TBC1D2, TBC1 domain family member 2, Chlorocebus sabaeus

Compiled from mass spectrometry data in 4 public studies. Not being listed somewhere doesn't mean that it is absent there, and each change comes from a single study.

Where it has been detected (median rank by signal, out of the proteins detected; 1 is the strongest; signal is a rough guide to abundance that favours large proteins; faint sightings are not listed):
• Vero E6 cells (Chlorocebus sabaeus with Severe acute respiratory syndrome coronavirus 2): no. 2800 of 4400 (3 studies, 2000 to 3900)
• Vero E6 cells: no. 3100 of 5100 (2 studies, 2400 to 3900)
• COS-7 cells: no. 5200 of 7900 (1 study)